## PRRT3 Proline rich transmembrane protein 3 in Macaca fascicularis

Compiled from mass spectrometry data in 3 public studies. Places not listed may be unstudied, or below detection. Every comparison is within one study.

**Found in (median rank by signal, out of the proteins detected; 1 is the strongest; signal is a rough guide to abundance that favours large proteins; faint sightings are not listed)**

cerebrospinal fluid | rank 310 of 640 (1 study)
cerebral cortex | rank 2800 of 5300 (1 study)

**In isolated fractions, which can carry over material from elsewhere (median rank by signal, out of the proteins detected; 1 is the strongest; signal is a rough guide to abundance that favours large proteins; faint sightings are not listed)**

cerebral cortex, synaptosomes | rank 900 of 7900 (1 study)